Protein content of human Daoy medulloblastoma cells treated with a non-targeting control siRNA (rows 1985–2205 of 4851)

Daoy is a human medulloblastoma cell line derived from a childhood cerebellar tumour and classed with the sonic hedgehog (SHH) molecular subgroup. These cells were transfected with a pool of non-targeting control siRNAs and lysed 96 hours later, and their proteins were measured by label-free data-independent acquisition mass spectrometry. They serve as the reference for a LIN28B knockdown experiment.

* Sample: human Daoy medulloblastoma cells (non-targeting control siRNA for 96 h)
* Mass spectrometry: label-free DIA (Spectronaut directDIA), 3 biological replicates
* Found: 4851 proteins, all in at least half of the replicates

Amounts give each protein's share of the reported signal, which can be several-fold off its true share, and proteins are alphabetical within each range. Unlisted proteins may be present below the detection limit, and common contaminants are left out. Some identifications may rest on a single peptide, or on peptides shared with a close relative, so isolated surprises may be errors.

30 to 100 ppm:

| gene name | accession |
| --- | --- |
| AAGAB | Q6PD74 |
| AARS2 | Q5JTZ9 |
| AARSD1 | Q9BTE6 |
| ABHD16A | O95870 |
| ABI1 | Q8IZP0 |
| ACYP1 | P07311 |
| ADISSP | Q9GZN8 |
| ADK | P55263 |
| AGL | P35573 |
| ALDH16A1 | Q8IZ83 |
| ANKFY1 | Q9P2R3 |
| ANXA3 | P12429 |
| AP1S1 | P61966 |
| AP3M1 | Q9Y2T2 |
| APEH | P13798 |
| APOO | Q9BUR5 |
| ARL6IP1 | Q15041 |
| ARMC6 | Q6NXE6 |
| ATL2 | Q8NHH9 |
| ATP6AP2 | O75787 |
| ATP6V1C1 | P21283 |
| ATP6V1H | Q9UI12 |
| BABAM2 | Q9NXR7 |
| BPGM | P07738 |
| BYSL | Q13895 |
| CADM1 | Q9BY67 |
| CASP7 | P55210 |
| CCAR1 | Q8IX12 |
| CCNB1 | P14635 |
| CD109 | Q6YHK3 |
| CD59 | P13987 |
| CDC123 | O75794 |
| CDC73 | Q6P1J9 |
| CDK5RAP3 | Q96JB5 |
| CDKN2AIPNL | Q96HQ2 |
| CERS2 | Q96G23 |
| CHERP | Q8IWX8 |
| CIAPIN1 | Q6FI81 |
| CLPP | Q16740 |
| CLPTM1L | Q96KA5 |
| CLTA | P09496 |
| CNP | P09543 |
| COX20 | Q5RI15 |
| CSRP2 | Q16527 |
| CTR9 | Q6PD62 |
| CTSA | P10619 |
| CTSL | P07711 |
| CTSZ | Q9UBR2 |
| CZIB | Q9NWV4 |
| DCAF7 | P61962 |
| DCTN4 | Q9UJW0 |
| DCUN1D1 | Q96GG9 |
| DHRS7B | Q6IAN0 |
| DHX36 | Q9H2U1 |
| DIMT1 | Q9UNQ2 |
| DIP2B | Q9P265 |
| DIS3 | Q9Y2L1 |
| DIS3L2 | Q8IYB7 |
| DNAJB11 | Q9UBS4 |
| DNAJC8 | O75937 |
| DPF2 | Q92785 |
| DPP9 | Q86TI2 |
| EDC4 | Q6P2E9 |
| EEA1 | Q15075 |
| EMC2 | Q15006 |
| ENOPH1 | Q9UHY7 |
| EOGT | Q5NDL2 |
| EPB41L3 | Q9Y2J2 |
| ERC1 | Q8IUD2 |
| ETHE1 | O95571 |
| EXOC2 | Q96KP1 |
| EXOSC3 | Q9NQT5 |
| EXOSC9 | Q06265 |
| FADS2 | O95864 |
| FIP1L1 | Q6UN15 |
| FIS1 | Q9Y3D6 |
| FKBP15 | Q5T1M5 |
| FRG1 | Q14331 |
| GBP2 | P32456 |
| GCLC | P48506 |
| GIGYF2 | Q6Y7W6 |
| GLIPR2 | Q9H4G4 |
| GOLGA2 | Q08379 |
| GPHN | Q9NQX3 |
| GRSF1 | Q12849 |
| GSK3A | P49840 |
| GTF3C5 | Q9Y5Q8 |
| GTPBP1 | O00178 |
| HARS2 | P49590 |
| HDDC2 | Q7Z4H3 |
| HECTD1 | Q9ULT8 |
| HTATIP2 | Q9BUP3 |
| IDI1 | Q13907 |
| IFT25 | Q9Y547 |
| INTS3 | Q68E01 |
| IPO11 | Q9UI26 |
| IPO8 | O15397 |
| IRF2BP1 | Q8IU81 |
| IRF2BPL | Q9H1B7 |
| ISOC2 | Q96AB3 |
| KDM5C | P41229 |
| LACTB2 | Q53H82 |
| LIMK1 | P53667 |
| LSM4 | Q9Y4Z0 |
| LSM7 | Q9UK45 |
| MARCHF5 | Q9NX47 |
| MARCKS | P29966 |
| MCCC2 | Q9HCC0 |
| MED23 | Q9ULK4 |
| METAP2 | P50579 |
| MMS19 | Q96T76 |
| MON2 | Q7Z3U7 |
| MRPL24 | Q96A35 |
| MRPL37 | Q9BZE1 |
| MRPS5 | P82675 |
| MTHFD2 | P13995 |
| MTX1 | Q13505 |
| MTX2 | O75431 |
| MYH10 | P35580 |
| MYL9 | P24844 |
| NCBP2 | P52298 |
| NDUFAF2 | Q8N183 |
| NDUFB3 | O43676 |
| NDUFS6 | O75380 |
| NEDD4 | P46934 |
| NELFB | Q8WX92 |
| NEU1 | Q99519 |
| NFKB2 | Q00653 |
| NMD3 | Q96D46 |
| NPTN | Q9Y639 |
| NT5DC1 | Q5TFE4 |
| NUP160 | Q12769 |
| NUP85 | Q9BW27 |
| OSBPL11 | Q9BXB4 |
| P4HA1 | P13674 |
| PACSIN2 | Q9UNF0 |
| PHF5A | Q7RTV0 |
| PIH1D1 | Q9NWS0 |
| PITPNA | Q00169 |
| PKN2 | Q16513 |
| PLBD2 | Q8NHP8 |
| PLS1 | Q14651 |
| PLXNB2 | O15031 |
| POLR1C | O15160 |
| POLR2B | P30876 |
| PPIG | Q13427 |
| PPIL4 | Q8WUA2 |
| PPP6R3 | Q5H9R7 |
| PRIM1 | P49642 |
| PRIM2 | P49643 |
| PRKACA | P17612 |
| PRKAG1 | P54619 |
| PRPF3 | O43395 |
| PRRC1 | Q96M27 |
| PRRC2C | Q9Y520 |
| PSMD9 | O00233 |
| PTDSS1 | P48651 |
| PTK2 | Q05397 |
| PWP1 | Q13610 |
| PXN | P49023 |
| RAB3GAP2 | Q9H2M9 |
| RAB4A | P20338 |
| RABGGTB | P53611 |
| RABL3 | Q5HYI8 |
| RAD50 | Q92878 |
| RANBP2 | P49792 |
| RBBP7 | Q16576 |
| RBFOX2 | O43251 |
| RBPMS | Q93062 |
| REXO2 | Q9Y3B8 |
| RNF20 | Q5VTR2 |
| RRAS | P10301 |
| RRP1B | Q14684 |
| RRS1 | Q15050 |
| SAAL1 | Q96ER3 |
| SACS | Q9NZJ4 |
| SCO1 | O75880 |
| SEC24B | O95487 |
| SEPTIN8 | Q92599 |
| SLC16A1 | P53985 |
| SLC39A14 | Q15043 |
| SMAP1 | Q8IYB5 |
| SNX4 | O95219 |
| SPCS2 | Q15005 |
| SPCS3 | P61009 |
| STAU1 | O95793 |
| STK26 | Q9P289 |
| STXBP2 | Q15833 |
| SUCLA2 | Q9P2R7 |
| SUCLG2 | Q96I99 |
| SURF2 | Q15527 |
| SYDE1 | Q6ZW31 |
| TBCD | Q9BTW9 |
| THEM6 | Q8WUY1 |
| THOC3 | Q96J01 |
| TIAL1 | Q01085 |
| TIMM13 | Q9Y5L4 |
| TIMM22 | Q9Y584 |
| TIMMDC1 | Q9NPL8 |
| TMEM165 | Q9HC07 |
| TOLLIP | Q9H0E2 |
| TRIR | Q9BQ61 |
| TRMT2A | Q8IZ69 |
| TSFM | P43897 |
| TSNAX | Q99598 |
| UBE2A | P49459 |
| UBE2D1 | P51668 |
| UBE2E1 | P51965 |
| UBE2S | Q16763 |
| UPP1 | Q16831 |
| URM1 | Q9BTM9 |
| USP10 | Q14694 |
| USP9X | Q93008 |
| WASF2 | Q9Y6W5 |
| WDR26 | Q9H7D7 |
| WDR5 | P61964 |
| YTHDF2 | Q9Y5A9 |
| YTHDF3 | Q7Z739 |
| ZNHIT6 | Q9NWK9 |
| ZPR1 | O75312 |
| ZRANB2 | O95218 |